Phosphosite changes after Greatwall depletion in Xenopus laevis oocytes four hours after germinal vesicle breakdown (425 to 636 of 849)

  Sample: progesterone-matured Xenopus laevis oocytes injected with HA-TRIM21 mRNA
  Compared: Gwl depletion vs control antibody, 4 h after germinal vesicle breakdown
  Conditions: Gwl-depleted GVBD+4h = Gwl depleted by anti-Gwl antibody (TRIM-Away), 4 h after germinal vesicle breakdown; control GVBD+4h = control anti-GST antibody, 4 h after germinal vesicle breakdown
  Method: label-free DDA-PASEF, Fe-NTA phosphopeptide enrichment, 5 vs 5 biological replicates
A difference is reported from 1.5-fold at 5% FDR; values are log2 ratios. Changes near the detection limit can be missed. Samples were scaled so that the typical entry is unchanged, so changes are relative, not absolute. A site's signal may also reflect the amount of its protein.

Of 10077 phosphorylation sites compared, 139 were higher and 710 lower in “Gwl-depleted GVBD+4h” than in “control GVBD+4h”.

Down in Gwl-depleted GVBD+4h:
Symbol,Residue,Accession,Description,Log2 ratio,q
pof1b.L,S584,A0A8J1LI08,Protein POF1B isoform X1,-3.7,0.002
ckap5.S,S1140,A0A1L8GDM4,Cytoskeleton-associated protein 5-A-like isoform X2,-3.7,0.003
XELAEV_18024927mg,T372,A0A974HLF2,Ubiquitin carboxyl-terminal hydrolase,-3.7,0.002
XELAEV_18039705mg,T370,A0A974C965,Tectonin beta-propeller repeat-containing protein 2,-3.7,0.008
baz1a.L,S1322,A0A1L8FAQ0,Bromodomain adjacent to zinc finger domain protein 1A isoform X1,-3.7,0.002
eif2ak4.L,S582,A0A8J0TLR9,non-specific serine/threonine protein kinase,-3.7,0.005
tpd52.L,S168,Q6DJP4,MGC81898 protein,-3.7,0.0009
XELAEV_18005325mg,S14,A0A974I347,Microtubule-associated tumor suppressor 1,-3.6,0.001
tpd52.S,S128,Q3B8E0,MGC131302 protein,-3.6,0.0008
XELAEV_18015436mg,S599,A0A974DIK4,Nuclear pore complex protein Nup88,-3.6,0.01
XELAEV_18008445mg,S107,A0A974I631,Spindle and kinetochore-associated protein 1,-3.6,0.0006
tacc3.S,S353,A0A1L8HKM5,Transforming acidic coiled-coil-containing protein 3 isoform X1,-3.6,0.01
ranbp2.S,T2606,A0A8J0UNV9,E3 SUMO-protein ligase RanBP2,-3.6,0.007
XELAEV_18009967mg,T21,A0A974DTL3,MIF4G domain-containing protein,-3.6,0.001
XELAEV_18017898mg,S334,A0A974DCE6,NIPA-like protein,-3.6,0.0007
eif4a1.L,S4,Q6NU02,ATP-dependent RNA helicase,-3.6,0.001
afdn.L,S1841,A0A8J1KLN2,Afadin isoform X5,-3.6,0.008
nup35.S,T261,A0A1L8EPF0,Nucleoporin NUP53,-3.6,0.01
XELAEV_18028151mg,S1900,A0A974HKP0,Tudor domain-containing protein,-3.6,0.01
XELAEV_18031091mg,S467,A0A974CNJ0,Dynein light intermediate chain,-3.6,0.0009
optn.L,S192,A0A8J0UG42,Optineurin,-3.6,0.0007
tpd52.S,S182,A0A8J1L0W8,Uncharacterized protein LOC734839 isoform X1,-3.6,0.001
XB5733004.L,S48,Q0IH65,LOC733268 protein,-3.6,0.005
mre11,S4,Q9W6K1,Double-strand break repair protein MRE11,-3.6,0.05
LOC108707477,S993,A0A8J0UCR6,AT-rich interactive domain-containing protein 1A,-3.6,0.002
gcna.L,S351,A0A1L8F6Y3,Uncharacterized protein gcna.L isoform X1,-3.6,0.03
eif4b.L,S212,A0A1L8HIK9,Eukaryotic translation initiation factor 4B isoform X1,-3.5,0.005
rbm12.L,T108,Q6PCK5,RNA binding motif protein 12 L homeolog,-3.5,0.001
XELAEV_18023502mg,S45,A0A974HPQ8,CSD domain-containing protein,-3.5,0.03
elk4.S,T509,A0A8J1MB16,"ELK4, ETS transcription factor S homeolog isoform X3",-3.5,0.0008
cops3.L,S423,A0A974C124,COP9 signalosome complex subunit 3,-3.5,0.04
trappc12.S,T138,Q6NU42,MGC81264 protein,-3.5,0.005
wdr91.L,S319,A0A8J1MK80,WD repeat-containing protein 91,-3.5,0.006
cast.S,S899,A0A8J0UAV0,Calpastatin,-3.5,0.005
lima1.S,S237,A0A1L8HAA9,LIM domain and actin-binding protein 1 isoform X1,-3.5,0.01
usp5.S,S756,A0AUT2,Ubiquitin carboxyl-terminal hydrolase,-3.5,0.003
afdn.S,S1149,A0A8J1KUH2,Afadin isoform X4,-3.5,0.008
XELAEV_18030757mg,S384,A0A974HF09,Serine/threonine-protein kinase greatwall,-3.5,0.003
rif1.S,S1641,A0A1L8EP28,replication Timing regulatory factor 1 S homeolog isoform X1,-3.5,0.02
mcmbp.L,S168,A0A8J0SZ10,Mini-chromosome maintenance complex-binding protein,-3.5,0.01
XELAEV_18005139mg,S2377,A0A974I336,Biorientation of chromosomes in cell division protein 1-like 1,-3.4,0.003
nup107.S,S5,A2RV69,Nuclear pore complex protein,-3.4,0.01
XELAEV_18030757mg,T380,A0A974HF09,Serine/threonine-protein kinase greatwall,-3.4,0.02
XELAEV_18022345mg,S111,A0A974D264,Menin,-3.4,0.003
dync1li1.S,S467,Q9DDL0,Dynein light intermediate chain,-3.4,0.003
hirip3.S,S129,A0A8J0U4X1,HIRA-interacting protein 3,-3.4,0.02
cap1.L,S243,A0A974DN04,Adenylyl cyclase-associated protein,-3.4,0.005
cast.S,S897,A0A8J0UAV0,Calpastatin,-3.4,0.002
apc.L,S1936,A0A1L8I1P0,Adenomatous polyposis coli homolog isoform X1,-3.4,0.007
afdn.L,S1153,A0A8J1KLN2,Afadin isoform X5,-3.4,0.01
LOC108696439,S256,A0A8J0TB09,Coatomer subunit delta,-3.4,0.003
wdr91.L,S277,A0A8J1MK80,WD repeat-containing protein 91,-3.4,0.003
anapc1.S,S246,A0A8J0VEN0,Anaphase-promoting complex subunit 1 isoform X2,-3.4,0.002
LOC108704618,S823,A0A8J1L2F1,"Arf-GAP with GTPase, ANK repeat and PH domain-containing protein 3 isoform X1",-3.4,0.005
XELAEV_18014822mg,S437,A0A974HVC1,RING-type E3 ubiquitin transferase,-3.4,0.0006
LOC108716102,S702,A0A8J1KMK0,Heat shock protein HSP 90-beta isoform X1,-3.4,0.01
XELAEV_18021335mg,S152,A0A974D8Q0,M-phase inducer phosphatase,-3.4,0.002
smchd1.L,S1925,A0A974HG64,SMC hinge domain-containing protein,-3.3,0.01
tsc2.L,T926,A0A974C0J8,Rap-GAP domain-containing protein,-3.3,0.003
ell2.L,T392,A0A1L8I1T9,RNA polymerase II elongation factor ELL2,-3.3,0.03
nup153.L,T353,A0A8J1KYA8,Nuclear pore complex protein Nup153 isoform X1,-3.3,0.03
XELAEV_18008445mg,S105,A0A974I631,Spindle and kinetochore-associated protein 1,-3.3,0.003
eif3h.L,T7,A0A1L8FZW4,Eukaryotic translation initiation factor 3 subunit H,-3.3,0.03
XELAEV_18016561mg,S565,A0A974DMS6,FH2 domain-containing protein,-3.3,0.02
krt8.1.L,S19,A0A974DRN8,"Keratin, type II cytoskeletal 8",-3.3,0.02
XELAEV_18043463mg,S827,A0A974BWQ8,C2H2-type domain-containing protein,-3.3,0.03
XELAEV_18036235mg,S178,A0A974CJ81,BRCT domain-containing protein,-3.3,0.02
dctn6.L,S15,Q6IRC3,Dynactin subunit 6,-3.3,0.007
XELAEV_18013839mg,S808,A0A974DSD5,Centromere protein J,-3.3,0.02
ncbp1-a,S22,Q6GQ80,Nuclear cap-binding protein subunit 1-A,-3.3,0.02
LOC108701130,S1199,A0A8J1LUY0,(E3-independent) E2 ubiquitin-conjugating enzyme UBE2O isoform X1,-3.3,0.001
XELAEV_18014244mg,S200,A0A974HUT7,Charged multivesicular body protein 2b,-3.2,0.009
ncapd3.L,S1372,Q6GN08,Condensin-2 complex subunit D3-L,-3.2,0.002
LOC108704466,S1948,A0A8J1LHQ4,HECT-type E3 ubiquitin transferase,-3.2,0.003
ubqln1.L,T9,Q6DCM1,Ubiquilin 1 L homeolog,-3.2,0.03
nup35.S,T269,A0A1L8EPF0,Nucleoporin NUP53,-3.2,0.05
XELAEV_18026654mg,T243,A0A974CUV0,Uncharacterized protein,-3.2,0.02
siva1.S,S109,A0A8J1LKB6,Uncharacterized protein LOC100049128 isoform X3,-3.2,0.01
itprid2.L,S1164,A0A8J0TUR4,Protein ITPRID2 isoform X2,-3.2,0.01
pdcd4.S,S65,A0A1L8FDN6,Programmed cell death protein 4,-3.2,0.003
XELAEV_18044303mg,S330,A0A974BYG9,Coilin N-terminal domain-containing protein,-3.2,0.03
XELAEV_18028687mg,S678,A0A974CS28,Non-specific serine/threonine protein kinase,-3.2,0.01
slc4a1ap.L,S178,A0A8J1KQL7,Kanadaptin isoform X2,-3.2,0.003
rps6ka1.L,T359,Q6GR32,Ribosomal protein S6 kinase,-3.2,0.04
mylk.L,S1222,A0A8J0TX21,"Myosin light chain kinase, smooth muscle isoform X2",-3.2,0.003
Tpr,T2084,A0A345D1N6,Nucleoprotein TPR,-3.2,0.02
nup35.S,S142,A0A1L8EPF0,Nucleoporin NUP53,-3.2,0.008
LOC108704466,S3654,A0A8J1LHQ4,HECT-type E3 ubiquitin transferase,-3.1,0.001
XELAEV_18028573mg,S5,A0A974CRN8,Cap-specific mRNA (nucleoside-2'-O-)-methyltransferase 1,-3.1,0.02
anapc1.S,S244,A0A8J0VEN0,Anaphase-promoting complex subunit 1 isoform X2,-3.1,0.01
hnrnph1.L,S103,A0A8J0URL4,Heterogeneous nuclear ribonucleoprotein H1 L homeolog isoform X2,-3.1,0.002
XELAEV_18006642mg,S217,A0A974I4B8,Groucho/TLE N-terminal Q-rich domain-containing protein,-3.1,0.03
XELAEV_18022476mg,S77,A0A974D397,Probable RNA polymerase II nuclear localization protein SLC7A6OS,-3.1,0.05
XELAEV_18022442mg,S384,A0A974D2D7,C2H2-type domain-containing protein,-3.1,0.03
XELAEV_18034128mg,S3556,A0A974HEP0,Plectin,-3.1,0.05
stambpl1.L,T234,A0A974HB18,MPN domain-containing protein,-3.1,0.003
mrps36.S,S97,A2BD64,LOC100037103 protein,-3.1,0.003
npat,S1035,A2RRX6,Protein NPAT,-3.1,0.02
cobll1.L,S919,A0A8J0TUI3,Cordon-bleu protein-like 1 isoform X3,-3.1,0.008
nde1-a,S285,Q66J96,Nuclear distribution protein nudE homolog 1-A,-3.1,0.02
araf.S,S13,Q6INV2,non-specific serine/threonine protein kinase,-3.0,0.006
stau2.L,S517,A0A8J1KVT6,Double-stranded RNA-binding protein Staufen homolog 2,-3.0,0.009
XELAEV_18011513mg,S1463,A0A974HXJ3,T-lymphoma invasion and metastasis-inducing protein 1,-3.0,0.04
rps6ka,S380,P10665,Ribosomal protein S6 kinase 2 alpha,-3.0,0.01
tsc1.S,T376,A0A1L8F1A4,Hamartin isoform X5,-3.0,0.04
siva1.S,Y6,A0A8J1LKB6,Uncharacterized protein LOC100049128 isoform X3,-3.0,0.005

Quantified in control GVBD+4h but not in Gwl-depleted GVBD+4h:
Gene,Site,Accession,Protein name,Replicates detected
cep97.L,S314,A0A974HYL7,Centrosomal protein of 97 kDa,4/5
XELAEV_18044065mg,S662,A0A974H3D5,DNA helicase,5/5
atg2b.L,S1495,A0A1L8F9L4,Autophagy-related protein 2 homolog B,5/5
prkra-b,S8,Q91836,Interferon-inducible double-stranded RNA-dependent protein kinase activator A homolog B,4/5
SCC2-2,T1001,Q1XG43,Nipped-B protein,4/5
tpd52.S,T71,Q3B8E0,MGC131302 protein,4/5
Tpr,S434,A0A345D1N6,Nucleoprotein TPR,4/5
zc3h13.S,S235,A0A1L8H9F2,Zinc finger CCCH domain-containing protein 13 isoform X3,5/5
znf605.S,S737,A0A1L8FPW7,Uncharacterized protein znf605.S,4/5
XELAEV_18016974mg,S592,A0A974HS69,Hyaluronan-mediated motility receptor C-terminal domain-containing protein,5/5
XELAEV_18037735mg,T263,A0A974CD55,ETS domain-containing protein,4/5
tcof1.S,S1510,A0A8J0UUW3,Treacher Collins-Franceschetti syndrome 1 S homeolog isoform X6,5/5
XELAEV_18010526mg,S221,A0A974DVJ2,Hypermethylated in cancer 2 protein,5/5
bcl9.L,T178,A0A1L8HC43,BCL9 transcription coactivator L homeolog isoform X3,5/5
mastl,S363,Q6NTJ3,Serine/threonine-protein kinase greatwall,4/5
nup153.S,T1567,A0A1L8FSD4,Nuclear pore complex protein Nup153-like,4/5
lima1.L,S594,Q5XH65,LIM domain and actin binding 1 L homeolog,5/5
XELAEV_18010526mg,S219,A0A974DVJ2,Hypermethylated in cancer 2 protein,5/5
mad1l1.L,T424,Q6GPD1,Mad1-A protein,5/5
itsn2.L,S837,A0A1L8GBK5,Intersectin-2 isoform X1,5/5
map7d1.S,S416 and/or T418,A0A8J1MDW6,MAP7 domain-containing protein 1 isoform X2,5/5
homez.L,S389,A0A1L8HYS0,Homeobox and Leucine zipper protein Homez,5/5
XELAEV_18005003mg,T740,A0A974DYD1,Lysine-specific demethylase,4/5
anapc1.S,S216,A0A8J0VEN0,Anaphase-promoting complex subunit 1 isoform X2,5/5
anapc1.S,S260,A0A8J0VEN0,Anaphase-promoting complex subunit 1 isoform X2,4/5
taf15.S,S198,A0A1L8H831,TATA-box binding protein associated factor 15 S homeolog isoform X1,4/5
XELAEV_18046393mg,S26,A0A974BTP6,mitogen-activated protein kinase kinase,5/5
XELAEV_18044303mg,S333,A0A974BYG9,Coilin N-terminal domain-containing protein,5/5
XELAEV_18010356mg,S501,A0A974DWH5,CUE domain-containing protein,4/5
LOC403372,S83,B7ZRW2,Embryonic poly(A) binding protein 2,5/5
rbbp4-a,T146,O93377,Histone-binding protein RBBP4-A,5/5
nup153.L,S348,A0A8J1KYA8,Nuclear pore complex protein Nup153 isoform X1,5/5
zswim3.L,S464,A0A1L8ETU9,Zinc finger SWIM domain-containing protein 3,4/5
XELAEV_18045467mg,S449,A0A974C0G8,TNRC6 PABC binding domain-containing protein,5/5
Q8JHF9,S327,A0A8J1LGF1,Uncharacterized protein LOC735156 isoform X3,4/5
XELAEV_18015436mg,T500,A0A974DIK4,Nuclear pore complex protein Nup88,5/5
rif1.S,T1701,A0A1L8EP28,replication Timing regulatory factor 1 S homeolog isoform X1,5/5
XELAEV_18035177mg,S76,A0A974CHF6,U-box domain-containing protein,4/5
LOC779032,S49,Q52KN6,Exocyst complex component Sec8,5/5
XELAEV_18045382mg,T140,A0A974H478,Ubiquitin-like domain-containing protein,4/5
nap1l4.S,S113,A0A8J0VAH8,Nucleosome assembly protein 1-like 4 isoform X3,4/5
XELAEV_18015843mg,S200,A0A974HWJ3,Spermatogenesis-associated serine-rich protein 2,5/5
CHD8,S1920,A0A974DU67,Chromodomain-helicase-DNA-binding protein 8,4/5
tsc1.S,S1057,A0A1L8F1A4,Hamartin isoform X5,5/5
cfdp1.L,S205,A0A974D565,Craniofacial development protein 1,5/5
araf.L,T305,A0A974C5I3,non-specific serine/threonine protein kinase,4/5
XELAEV_18026974mg,S612,A0A974CWR7,FERM domain-containing protein,4/5
prrc2c.L,T2538,A0A8J0UXG1,protein PRRC2C isoform X1,5/5
haus6.L,T860,A0JPI0,HAUS augmin like complex subunit 6 L homeolog,5/5
XELAEV_18005325mg,S920,A0A974I347,Microtubule-associated tumor suppressor 1,4/5
XELAEV_18009104mg,S911,A0A974I049,Microtubule-associated tumor suppressor 1,5/5
mcm10,S252,Q5EAW4,Protein MCM10 homolog,5/5
ercc5,S582,P14629,DNA excision repair protein ERCC-5 homolog,5/5
rif1.S,T1753,A0A1L8EP28,replication Timing regulatory factor 1 S homeolog isoform X1,5/5
irag2.L,S303,A0A8J1MJ49,"Inositol 1,4,5-triphosphate receptor associated 2",4/5
XELAEV_18045467mg,S695,A0A974C0G8,TNRC6 PABC binding domain-containing protein,4/5
tsc2.L,S1406,A0A974C0J8,Rap-GAP domain-containing protein,5/5
pof1b.S,S263,B1H1Q8,"POF1B, actin binding protein S homeolog",4/5
nup153.S,S130,A0A1L8FSD4,Nuclear pore complex protein Nup153-like,4/5
clasp1.L,S1195,A0A8J1LRA5,CLIP-associating protein 1-A isoform X4,4/5
LOC779032,T50,Q52KN6,Exocyst complex component Sec8,5/5
daxx.L,S671,Q2KHQ3,Death domain-associated protein 6,5/5
LOC431908,S453 and/or S456,Q6NRF3,mitogen-activated protein kinase kinase,4/5
map4.S,T827,A0A1L8FQC1,Microtubule-associated protein,4/5
XELAEV_18041566mg,S304,A0A974H5M6,Bromodomain-containing protein 3,5/5
XELAEV_18032894mg,S467,A0A974CIW5,Serine/threonine-protein kinase greatwall,5/5
XELAEV_18041775mg,S789,A0A974H5G5,Fibronectin type-III domain-containing protein,4/5
gtf2ird1.S,S475,A0A8J0UI59,General transcription factor II-I repeat domain-containing protein 1 isoform X1,4/5
tsc22d1.S,S414,A0A1L8H9D9,TSC22 domain family protein 1,4/5
XELAEV_18025442mg,S1087,A0A974HLV1,BAT2 N-terminal domain-containing protein,4/5
arhgef1.S,S3,A0A8J0TF55,Rho Guanine nucleotide exchange factor 1 isoform X1,4/5
XELAEV_18005325mg,S921,A0A974I347,Microtubule-associated tumor suppressor 1,5/5
LOC108711268,S784,A0A1L8GZZ1,TRPM8 channel-associated factor homolog,4/5
tsc2.L,S1404,A0A974C0J8,Rap-GAP domain-containing protein,5/5
pclaf,S36,Q5HZL4,PCNA-associated factor,5/5
XELAEV_18042365mg,S224,A0A974H697,WH1 domain-containing protein,5/5
XELAEV_18037565mg,T183,A0A974CCJ9,protein deglycase,4/5
eprs1.S,S858,A0A8J1KR56,Glutamyl-prolyl-tRNA synthetase 1 S homeolog isoform X1,5/5
ythdf2.S,S291,Q6NTK2,YTH domain-containing family protein,4/5
brd4-a,S313,Q08D75,Bromodomain-containing protein 4A,5/5
XELAEV_18015843mg,S201,A0A974HWJ3,Spermatogenesis-associated serine-rich protein 2,4/5
aven.L,S196,A1L2J7,"Apoptosis, caspase activation inhibitor L homeolog",4/5
lin54.S,S211,A0A8J0U3C8,protein lin-54 homolog,5/5
pclaf,S31,Q5HZL4,PCNA-associated factor,5/5
LOC108709018,T1475,A0A8J1MG19,Poly [ADP-ribose] polymerase,4/5
nup153.S,T392,A0A1L8FSD4,Nuclear pore complex protein Nup153-like,4/5
haus6.L,S886,A0JPI0,HAUS augmin like complex subunit 6 L homeolog,5/5
washc2a.L,S740,A0A8J0T144,WASH complex subunit 2C isoform X3,4/5
cenpe.L,S2747,A0A1L8HV01,Centromere-associated protein E isoform X1,4/5
BRAF,S427,B7ZRT9,non-specific serine/threonine protein kinase,4/5
dgcr8.L,T383,Q6IRB5,MGC78846 protein,4/5
gtse1.S,S396,A0A8J0UUP6,G2 and S-phase expressed 1 S homeolog isoform X1,4/5
etaa1.L,S291,Q6DFK4,"ETAA1, ATR kinase activator L homeolog",5/5
atad2b.L,S118,A0A8J0V4C1,"ATPase family, AAA domain containing 2B L homeolog isoform X2",4/5
map7d1.L,S376 and/or S378,A0A8J0UEI1,MAP7 domain-containing protein 1 isoform X1,4/5
fam114a1.L,T150,A0A1L8HTP8,protein NOXP20 isoform X1,4/5
XELAEV_18012309mg,Y481,A0A974DPP8,"6-phosphofructo-2-kinase/fructose-2,6-bisphosphatase 2",4/5
XELAEV_18005346mg,S457,A0A974DWQ4,Sorbin and SH3 domain-containing protein 2,4/5
arcn1.S,S261,Q7T0U9,Coatomer subunit delta,4/5
thoc5.S,T335,A0A8J0TT92,THO complex subunit 5 homolog B isoform X1,4/5
polr2a.L,S1831,A0A1L8H4P4,DNA-directed RNA polymerase subunit,4/5
LOC108700410,S167,A0A1L8F506,Prefoldin subunit 2,4/5
dab2ip.L,S803,A0A1L8GMS0,Ras GTPase-activating protein nGAP isoform X4,4/5
bcl9.L,T176,A0A1L8HC43,BCL9 transcription coactivator L homeolog isoform X3,4/5
ranbp2.S,S2024,A0A8J0UNV9,E3 SUMO-protein ligase RanBP2,4/5
XELAEV_18016071mg,S132,A0A974HWT2,IF rod domain-containing protein,4/5